# Ovis aries P12725 Alpha-1-antiproteinase

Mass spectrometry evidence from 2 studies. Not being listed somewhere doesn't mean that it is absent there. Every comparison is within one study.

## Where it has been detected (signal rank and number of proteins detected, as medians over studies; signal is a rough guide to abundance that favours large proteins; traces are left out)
sperm — #400 of 580 (1 study)

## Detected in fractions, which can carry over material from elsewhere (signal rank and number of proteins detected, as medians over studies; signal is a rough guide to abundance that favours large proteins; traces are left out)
amniotic epithelial cells, culture medium — #50 of 2400 (1 study)
amniotic epithelial cells, microvesicle-depleted culture medium — #67 of 2100 (1 study)